TGGT1_313410 (Proteasome 26S regulatory subunit), Toxoplasma gondii

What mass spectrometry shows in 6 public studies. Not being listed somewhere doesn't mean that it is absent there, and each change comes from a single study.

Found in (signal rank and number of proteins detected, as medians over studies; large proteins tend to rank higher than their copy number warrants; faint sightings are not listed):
• tachyzoites  no. 270 of 4400 (3 studies, 120 to 340)
• cultured cells  no. 280 of 2600 (1 study)

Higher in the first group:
• Toxoplasma gondii infection vs uninfected, in cultured human cells: quantified only in infected (n=6)

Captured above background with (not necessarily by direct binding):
• SDHB-HA pull-down vs QCR2-HA pull-down, in anti-HA immunoprecipitations from Toxoplasma gondii tachyzoites: 6.7-fold (n=4)